Interaction partners of GFP-tagged VCF1 (FAM104A) in human U2OS cells, RIPA-buffer pull-down

VCF1, also called FAM104A, is a small nuclear protein that binds the N-domain of p97/VCP, the hexameric ATPase that unfolds ubiquitylated proteins and extracts them from complexes or membranes. Human U2OS osteosarcoma cells carrying a doxycycline-inducible GFP-VCF1 transgene were grown with or without doxycycline for 16 h. GFP-tagged proteins were then pulled down in partially denaturing RIPA buffer, which should favour tightly bound partners. Uninduced cells serve as the background control for proteins that stick to the beads.

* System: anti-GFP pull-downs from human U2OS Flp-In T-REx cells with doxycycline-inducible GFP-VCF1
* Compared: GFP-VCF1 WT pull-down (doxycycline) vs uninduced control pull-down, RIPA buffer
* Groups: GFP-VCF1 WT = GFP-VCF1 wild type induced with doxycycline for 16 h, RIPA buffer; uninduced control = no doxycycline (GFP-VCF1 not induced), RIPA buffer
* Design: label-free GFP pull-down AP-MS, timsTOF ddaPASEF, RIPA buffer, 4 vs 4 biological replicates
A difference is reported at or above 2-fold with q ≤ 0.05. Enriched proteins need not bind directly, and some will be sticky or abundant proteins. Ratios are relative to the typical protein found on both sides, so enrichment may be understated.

Of 538 proteins compared, 2 were enriched.

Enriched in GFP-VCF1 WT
* VCP: 20×, q=2e-09
* VCF1: 12×, q=2e-09

Besides the bait itself, p97/VCP is strongly enriched. This fits the very high-affinity, direct binding of VCF1 to the p97 N-domain, strong enough to survive the stringent buffer.